**rpsH – Small ribosomal subunit protein uS8 in Clostridioides difficile**

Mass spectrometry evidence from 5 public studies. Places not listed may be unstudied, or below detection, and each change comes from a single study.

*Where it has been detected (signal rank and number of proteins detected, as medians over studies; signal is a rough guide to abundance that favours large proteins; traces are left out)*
cultured cells (Clostridioides difficile with Agathobacter rectalis): no. 29 of 1700 (1 study)
cultured cells: no. 46 of 1600 (3 studies, 16 to 53)
spores: no. 190 of 1100 (1 study)

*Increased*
co-culture with Bifidobacterium longum (separated by transwell membrane, 10 h) vs monoculture — Clostridioides difficile ATCC 9689 cells grown in RCM medium in a transwell bottom chamber — 2x (n=4)